**pgi – Glucose-6-phosphate isomerase, Yersinia pestis**

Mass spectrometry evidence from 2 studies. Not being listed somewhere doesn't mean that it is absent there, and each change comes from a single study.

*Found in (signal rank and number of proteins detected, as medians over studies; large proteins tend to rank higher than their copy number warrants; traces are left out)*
cultured cells  no. 97 of 1600 (1 study)
flea proventriculus (Yersinia pestis with Xenopsylla cheopis)  no. 180 of 1300 (1 study)

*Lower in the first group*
hdfR deletion vs wild type, grown at 37 °C [Yersinia pestis KIM10+ grown in LB broth at 37 °C to mid-exponential phase]: 1.6x (n=5)